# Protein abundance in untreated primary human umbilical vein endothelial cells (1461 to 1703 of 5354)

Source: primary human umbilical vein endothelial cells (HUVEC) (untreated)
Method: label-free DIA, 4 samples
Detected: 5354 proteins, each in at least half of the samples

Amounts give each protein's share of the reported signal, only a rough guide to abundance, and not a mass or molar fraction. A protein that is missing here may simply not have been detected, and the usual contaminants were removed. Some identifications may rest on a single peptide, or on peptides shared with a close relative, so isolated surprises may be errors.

Rank	Gene	Accession	Description	Amount (%)
1461	INPP5F	Q9Y2H2	Phosphatidylinositide phosphatase SAC2	0.012
1462	NDUFS8	O00217	NADH dehydrogenase [ubiquinone] iron-sulfur protein 8, mitochondrial	0.012
1463	LONP1	P36776	Lon protease homolog, mitochondrial	0.012
1464	TRA2A	Q13595	Transformer-2 protein homolog alpha	0.012
1465	ERICH1	Q86X53	Glutamate-rich protein 1	0.012
1466	WDR77	Q9BQA1	Methylosome protein WDR77	0.012
1467	TYMS	P04818	Thymidylate synthase	0.012
1468	TSN	Q15631	Translin	0.012
1469	ARL1	P40616	ADP-ribosylation factor-like protein 1	0.012
1470	NT5E	P21589	5'-nucleotidase	0.012
1471	ZNF326	Q5BKZ1	DBIRD complex subunit ZNF326	0.012
1472	PALMD	Q9NP74	Palmdelphin	0.012
1473	STXBP3	O00186	Syntaxin-binding protein 3	0.012
1474	RRAS2	P62070	Ras-related protein R-Ras2	0.012
1475	RAB18	Q9NP72	Ras-related protein Rab-18	0.012
1476	NOP56	O00567	Nucleolar protein 56	0.012
1477	EEF1E1	O43324	Eukaryotic translation elongation factor 1 epsilon-1	0.012
1478	FGD5	Q6ZNL6	FYVE, RhoGEF and PH domain-containing protein 5	0.012
1479	CYC1	P08574	Cytochrome c1, heme protein, mitochondrial	0.012
1480	FLOT2	Q14254	Flotillin-2	0.012
1481	ELOVL1	Q9BW60	Very long chain fatty acid elongase 1	0.012
1482	BMX	P51813	Cytoplasmic tyrosine-protein kinase BMX	0.012
1483	TECR	Q9NZ01	Very-long-chain enoyl-CoA reductase	0.012
1484	P4HA1	P13674	Prolyl 4-hydroxylase subunit alpha-1	0.012
1485	CD82	P27701	CD82 antigen	0.012
1486	TBCB	Q99426	Tubulin-folding cofactor B	0.012
1487	CARS1	P49589	Cysteine--tRNA ligase, cytoplasmic	0.012
1488	PRRC1	Q96M27	Protein PRRC1	0.012
1489	HACD3	Q9P035	Very-long-chain (3R)-3-hydroxyacyl-CoA dehydratase 3	0.012
1490	PACSIN2	Q9UNF0	Protein kinase C and casein kinase substrate in neurons protein 2	0.012
1491	SMARCA5	O60264	SWI/SNF-related matrix-associated actin-dependent regulator of chromatin subfamily A member 5	0.012
1492	UBE2V2	Q15819	Ubiquitin-conjugating enzyme E2 variant 2	0.012
1493	TM9SF3	Q9HD45	Transmembrane 9 superfamily member 3	0.012
1494	WDR26	Q9H7D7	WD repeat-containing protein 26	0.012
1495	RBM4	Q9BWF3	RNA-binding protein 4	0.012
1496	ATP5MK	Q96IX5	ATP synthase F(0) complex subunit k, mitochondrial	0.012
1497	CLPX	O76031	ATP-dependent clpX-like chaperone, mitochondrial	0.012
1498	PPP1R14B	Q96C90	Protein phosphatase 1 regulatory subunit 14B	0.012
1499	MED14	O60244	Mediator of RNA polymerase II transcription subunit 14	0.012
1500	MYO5C	Q9NQX4	Unconventional myosin-Vc	0.012
1501	MT-ATP6	P00846	ATP synthase F(0) complex subunit a	0.012
1502	PUS1	Q9Y606	Pseudouridylate synthase 1 homolog	0.012
1503	GRPEL1	Q9HAV7	GrpE protein homolog 1, mitochondrial	0.012
1504	XPNPEP1	Q9NQW7	Xaa-Pro aminopeptidase 1	0.012
1505	PPM1G	O15355	Protein phosphatase 1G	0.012
1506	UBAP2L	Q14157	Ubiquitin-associated protein 2-like	0.012
1507	GSPT2	Q8IYD1	Eukaryotic peptide chain release factor GTP-binding subunit ERF3B	0.012
1508	MPST	P25325	3-mercaptopyruvate sulfurtransferase	0.012
1509	DDX23	Q9BUQ8	Probable ATP-dependent RNA helicase DDX23	0.012
1510	ACOT9	Q9Y305	Acyl-coenzyme A thioesterase 9, mitochondrial	0.012
1511	EIF3L	Q9Y262	Eukaryotic translation initiation factor 3 subunit L	0.012
1512	ATP5IF1	Q9UII2	ATPase inhibitor, mitochondrial	0.012
1513	MT2A	P02795	Metallothionein-2	0.012
1514	EOGT	Q5NDL2	EGF domain-specific O-linked N-acetylglucosamine transferase	0.012
1515	HEATR1	Q9H583	HEAT repeat-containing protein 1	0.012
1516	RBX1	P62877	E3 ubiquitin-protein ligase RBX1	0.012
1517	UAP1L1	Q3KQV9	UDP-N-acetylhexosamine pyrophosphorylase-like protein 1	0.012
1518	SAP18	O00422	Histone deacetylase complex subunit SAP18	0.012
1519	CPNE8	Q86YQ8	Copine-8	0.012
1520	PPT1	P50897	Palmitoyl-protein thioesterase 1	0.012
1521	AKAP13	Q12802	A-kinase anchor protein 13	0.012
1522	GGH	Q92820	Gamma-glutamyl hydrolase	0.012
1523	HMOX1	P09601	Heme oxygenase 1	0.012
1524	HS1BP3	Q53T59	HCLS1-binding protein 3	0.012
1525	PHPT1	Q9NRX4	14 kDa phosphohistidine phosphatase	0.012
1526	LSM2	Q9Y333	U6 snRNA-associated Sm-like protein LSm2	0.012
1527	NPM3	O75607	Nucleoplasmin-3	0.012
1528	PTTG1IP	P53801	Pituitary tumor-transforming gene 1 protein-interacting protein	0.012
1529	UCHL3	P15374	Ubiquitin carboxyl-terminal hydrolase isozyme L3	0.012
1530	DCTN1	Q14203	Dynactin subunit 1	0.012
1531	MBOAT7	Q96N66	Membrane-bound acylglycerophosphatidylinositol O-acyltransferase MBOAT7	0.012
1532	SCCPDH	Q8NBX0	Saccharopine dehydrogenase-like oxidoreductase	0.012
1533	PPP3CA	Q08209	Protein phosphatase 3 catalytic subunit alpha	0.012
1534	YME1L1	Q96TA2	ATP-dependent zinc metalloprotease YME1L1	0.012
1535	NDUFB9	Q9Y6M9	NADH dehydrogenase [ubiquinone] 1 beta subcomplex subunit 9	0.012
1536	CIRBP	Q14011	Cold-inducible RNA-binding protein	0.012
1537	ARMCX2	Q7L311	Armadillo repeat-containing X-linked protein 2	0.012
1538	CRK	P46108	Adapter molecule crk	0.012
1539	UPF1	Q92900	Regulator of nonsense transcripts 1	0.012
1540	PPP1R7	Q15435	Protein phosphatase 1 regulatory subunit 7	0.011
1541	BLVRA	P53004	Biliverdin reductase A	0.011
1542	RAB11B	Q15907	Ras-related protein Rab-11B	0.011
1543	SMTN	P53814	Smoothelin	0.011
1544	NAXE	Q8NCW5	NAD(P)H-hydrate epimerase	0.011
1545	CLINT1	Q14677	Clathrin interactor 1	0.011
1546	PFDN6	O15212	Prefoldin subunit 6	0.011
1547	MTCH2	Q9Y6C9	Mitochondrial carrier homolog 2	0.011
1548	ALDH7A1	P49419	Alpha-aminoadipic semialdehyde dehydrogenase	0.011
1549	OXCT1	P55809	Succinyl-CoA:3-ketoacid coenzyme A transferase 1, mitochondrial	0.011
1550	XPOT	O43592	Exportin-T	0.011
1551	ELP1	O95163	Elongator complex protein 1	0.011
1552	TMEM123	Q8N131	Porimin	0.011
1553	NDUFS7	O75251	NADH dehydrogenase [ubiquinone] iron-sulfur protein 7, mitochondrial	0.011
1554	VPS13C	Q709C8	Intermembrane lipid transfer protein VPS13C	0.011
1555	RDH11	Q8TC12	Retinol dehydrogenase 11	0.011
1556	SCRIB	Q14160	Protein scribble homolog	0.011
1557	CUL2	Q13617	Cullin-2	0.011
1558	SAR1A	Q9NR31	Small COPII coat GTPase SAR1A	0.011
1559	SLC1A5	Q15758	Neutral amino acid transporter B(0)	0.011
1560	HADH	Q16836	Hydroxyacyl-coenzyme A dehydrogenase, mitochondrial	0.011
1561	ERC1	Q8IUD2	ELKS/Rab6-interacting/CAST family member 1	0.011
1562	ERO1A	Q96HE7	ERO1-like protein alpha	0.011
1563	SYTL4	Q96C24	Synaptotagmin-like protein 4	0.011
1564	NAA15	Q9BXJ9	N-alpha-acetyltransferase 15, NatA auxiliary subunit	0.011
1565	CLPTM1	O96005	Putative lipid scramblase CLPTM1	0.011
1566	GIMAP7	Q8NHV1	GTPase IMAP family member 7	0.011
1567	FBL	P22087	rRNA 2'-O-methyltransferase fibrillarin	0.011
1568	FABP4	P15090	Fatty acid-binding protein, adipocyte	0.011
1569	CIAPIN1	Q6FI81	Anamorsin	0.011
1570	CD93	Q9NPY3	Complement component C1q receptor	0.011
1571	ABCF1	Q8NE71	ATP-binding cassette sub-family F member 1	0.011
1572	CUL3	Q13618	Cullin-3	0.011
1573	PCBD1	P61457	Pterin-4-alpha-carbinolamine dehydratase	0.011
1574	VPS33A	Q96AX1	Vacuolar protein sorting-associated protein 33A	0.011
1575	SP100	P23497	Nuclear autoantigen Sp-100	0.011
1576	LBR	Q14739	Delta(14)-sterol reductase LBR	0.011
1577	DNAJC13	O75165	DnaJ homolog subfamily C member 13	0.011
1578	TWF2	Q6IBS0	Twinfilin-2	0.011
1579	EPHX1	P07099	Epoxide hydrolase 1	0.011
1580	FXR2	P51116	RNA-binding protein FXR2	0.011
1581	PPP1CC	P36873	Serine/threonine-protein phosphatase PP1-gamma catalytic subunit	0.011
1582	LNPEP	Q9UIQ6	Leucyl-cystinyl aminopeptidase	0.011
1583	CARM1	Q86X55	Histone-arginine methyltransferase CARM1	0.011
1584	TRIP11	Q15643	Thyroid receptor-interacting protein 11	0.011
1585	DOCK6	Q96HP0	Dedicator of cytokinesis protein 6	0.011
1586	SLC16A3	O15427	Monocarboxylate transporter 4	0.011
1587	ECPAS	Q5VYK3	Proteasome adapter and scaffold protein ECM29	0.011
1588	OR2F2	O95006	Olfactory receptor 2F2	0.011
1589	HIP1R	O75146	Huntingtin-interacting protein 1-related protein	0.011
1590	PPP2R5A	Q15172	Serine/threonine-protein phosphatase 2A 56 kDa regulatory subunit alpha isoform	0.011
1591	CBR3	O75828	Carbonyl reductase [NADPH] 3	0.011
1592	RBM39	Q14498	RNA-binding protein 39	0.011
1593	PPP1R18	Q6NYC8	Phostensin	0.011
1594	ILVBL	A1L0T0	2-hydroxyacyl-CoA lyase 2	0.011
1595	CCDC124	Q96CT7	Coiled-coil domain-containing protein 124	0.011
1596	IDE	P14735	Insulin-degrading enzyme	0.011
1597	SELENOF	O60613	Selenoprotein F	0.011
1598	KLC1	Q07866	Kinesin light chain 1	0.011
1599	ERAP1	Q9NZ08	Endoplasmic reticulum aminopeptidase 1	0.011
1600	ATP5PF	P18859	ATP synthase peripheral stalk subunit F6, mitochondrial	0.011
1601	ITPR2	Q14571	Inositol 1,4,5-trisphosphate-gated calcium channel ITPR2	0.011
1602	UQCRQ	O14949	Cytochrome b-c1 complex subunit 8	0.011
1603	HTT	P42858	Huntingtin	0.011
1604	AHCYL2	Q96HN2	Adenosylhomocysteinase 3	0.011
1605	DNAJC3	Q13217	DnaJ homolog subfamily C member 3	0.011
1606	CTSC	P53634	Dipeptidyl peptidase 1	0.011
1607	NDUFA8	P51970	NADH dehydrogenase [ubiquinone] 1 alpha subcomplex subunit 8	0.011
1608	VCPIP1	Q96JH7	Deubiquitinating protein VCPIP1	0.011
1609	ANO6	Q4KMQ2	Anoctamin-6	0.011
1610	UBE2M	P61081	NEDD8-conjugating enzyme Ubc12	0.011
1611	SRP68	Q9UHB9	Signal recognition particle subunit SRP68	0.011
1612	ACAT2	Q9BWD1	Acetyl-CoA acetyltransferase, cytosolic	0.011
1613	GAR1	Q9NY12	H/ACA ribonucleoprotein complex subunit 1	0.011
1614	EMG1	Q92979	Ribosomal RNA small subunit methyltransferase NEP1	0.011
1615	RELA	Q04206	Transcription factor p65	0.011
1616	PFDN5	Q99471	Prefoldin subunit 5	0.011
1617	DPP3	Q9NY33	Dipeptidyl peptidase 3	0.011
1618	EDC4	Q6P2E9	Enhancer of mRNA-decapping protein 4	0.011
1619	TIMM50	Q3ZCQ8	Mitochondrial import inner membrane translocase subunit TIM50	0.011
1620	REXO2	Q9Y3B8	Oligoribonuclease, mitochondrial	0.011
1621	TAF15	Q92804	TATA-binding protein-associated factor 2N	0.011
1622	DPY30	Q9C005	Protein dpy-30 homolog	0.011
1623	PRAF2	O60831	PRA1 family protein 2	0.011
1624	DNAJB6	O75190	DnaJ homolog subfamily B member 6	0.011
1625	RAB11FIP1	Q6WKZ4	Rab11 family-interacting protein 1	0.011
1626	TUBA1C	Q9BQE3	Tubulin alpha-1C chain	0.011
1627	PTPN1	P18031	Tyrosine-protein phosphatase non-receptor type 1	0.011
1628	CUL4B	Q13620	Cullin-4B	0.011
1629	TOMM20	Q15388	Mitochondrial import receptor subunit TOM20 homolog	0.011
1630	LYPLA2	O95372	Acyl-protein thioesterase 2	0.011
1631	AP2A2	O94973	AP-2 complex subunit alpha-2	0.011
1632	DNAJC8	O75937	DnaJ homolog subfamily C member 8	0.011
1633	ARF5	P84085	ADP-ribosylation factor 5	0.011
1634	NAA10	P41227	N-alpha-acetyltransferase 10	0.011
1635	HECTD1	Q9ULT8	E3 ubiquitin-protein ligase HECTD1	0.011
1636	BGN	P21810	Biglycan	0.011
1637	TIMM10	P62072	Mitochondrial import inner membrane translocase subunit Tim10	0.011
1638	PGM3	O95394	Phosphoacetylglucosamine mutase	0.011
1639	HSD17B11	Q8NBQ5	Estradiol 17-beta-dehydrogenase 11	0.011
1640	KIFBP	Q96EK5	KIF-binding protein	0.011
1641	ANXA7	P20073	Annexin A7	0.011
1642	GOT1	P17174	Aspartate aminotransferase, cytoplasmic	0.011
1643	PCNP	Q8WW12	PEST proteolytic signal-containing nuclear protein	0.011
1644	AK3	Q9UIJ7	GTP:AMP phosphotransferase AK3, mitochondrial	0.011
1645	MAGOHB	Q96A72	Protein mago nashi homolog 2	0.011
1646	LIPA	P38571	Lysosomal acid lipase/cholesteryl ester hydrolase	0.011
1647	COL18A1	P39060	Collagen alpha-1(XVIII) chain	0.011
1648	KPNA6	O60684	Importin subunit alpha-7	0.011
1649	CASP7	P55210	Caspase-7	0.011
1650	MLEC	Q14165	Malectin	0.011
1651	AP3D1	O14617	AP-3 complex subunit delta-1	0.011
1652	DYNLL1	P63167	Dynein light chain 1, cytoplasmic	0.01
1653	GALE	Q14376	UDP-glucose 4-epimerase	0.01
1654	POGLUT3	Q7Z4H8	Protein O-glucosyltransferase 3	0.01
1655	BLVRB	P30043	Flavin reductase (NADPH)	0.01
1656	GCN1	Q92616	Stalled ribosome sensor GCN1	0.01
1657	LMF2	Q9BU23	Lipase maturation factor 2	0.01
1658	GPD2	P43304	Glycerol-3-phosphate dehydrogenase, mitochondrial	0.01
1659	FAM98A	Q8NCA5	Protein FAM98A	0.01
1660	EIF3J	O75822	Eukaryotic translation initiation factor 3 subunit J	0.01
1661	SUMF2	Q8NBJ7	Inactive C-alpha-formylglycine-generating enzyme 2	0.01
1662	ARHGAP18	Q8N392	Rho GTPase-activating protein 18	0.01
1663	TRAPPC3	O43617	Trafficking protein particle complex subunit 3	0.01
1664	ITGA2	P17301	Integrin alpha-2	0.01
1665	PLCG1	P19174	1-phosphatidylinositol 4,5-bisphosphate phosphodiesterase gamma-1	0.01
1666	HSPA4L	O95757	Heat shock 70 kDa protein 4L	0.01
1667	MICU1	Q9BPX6	Calcium uptake protein 1, mitochondrial	0.01
1668	SAFB	Q15424	Scaffold attachment factor B1	0.01
1669	CPOX	P36551	Oxygen-dependent coproporphyrinogen-III oxidase, mitochondrial	0.01
1670	PRMT5	O14744	Protein arginine N-methyltransferase 5	0.01
1671	MFF	Q9GZY8	Mitochondrial fission factor	0.01
1672	VAMP3	Q15836	Vesicle-associated membrane protein 3	0.01
1673	S100A13	Q99584	Protein S100-A13	0.01
1674	BYSL	Q13895	Bystin	0.01
1675	ASCC3	Q8N3C0	Activating signal cointegrator 1 complex subunit 3	0.01
1676	MAGED2	Q9UNF1	Melanoma-associated antigen D2	0.01
1677	STIM1	Q13586	Stromal interaction molecule 1	0.01
1678	ARMCX3	Q9UH62	Armadillo repeat-containing X-linked protein 3	0.01
1679	ARF6	P62330	ADP-ribosylation factor 6	0.01
1680	AP1B1	Q10567	AP-1 complex subunit beta-1	0.01
1681	GNL1	P36915	Guanine nucleotide-binding protein-like 1	0.01
1682	AGO2	Q9UKV8	Protein argonaute-2	0.01
1683	ARHGAP17	Q68EM7	Rho GTPase-activating protein 17	0.01
1684	SLC9A1	P19634	Sodium/hydrogen exchanger 1	0.01
1685	DERL1	Q9BUN8	Derlin-1	0.01
1686	WASHC5	Q12768	WASH complex subunit 5	0.01
1687	DNAJC9	Q8WXX5	DnaJ homolog subfamily C member 9	0.01
1688	PBDC1	Q9BVG4	Protein PBDC1	0.01
1689	CRTAP	O75718	Cartilage-associated protein	0.01
1690	CAB39	Q9Y376	Calcium-binding protein 39	0.01
1691	GMPPB	Q9Y5P6	Mannose-1-phosphate guanylyltransferase catalytic subunit beta	0.01
1692	SLC38A10	Q9HBR0	Solute carrier family 38 member 10	0.01
1693	SAE1	Q9UBE0	SUMO-activating enzyme subunit 1	0.01
1694	M6PR	P20645	Cation-dependent mannose-6-phosphate receptor	0.01
1695	SULF1	Q8IWU6	Extracellular sulfatase Sulf-1	0.01
1696	SNCA	P37840	Alpha-synuclein	0.01
1697	PANK2	Q9BZ23	Pantothenate kinase 2, mitochondrial	0.01
1698	CHMP3	Q9Y3E7	Charged multivesicular body protein 3	0.01
1699	ESD	P10768	S-formylglutathione hydrolase	0.01
1700	SULT1B1	O43704	Sulfotransferase 1B1	0.01
1701	EXOG	Q9Y2C4	Nuclease EXOG, mitochondrial	0.01
1702	ITPA	Q9BY32	Inosine triphosphate pyrophosphatase	0.01
1703	AKR7A2	O43488	Aflatoxin B1 aldehyde reductase member 2	0.01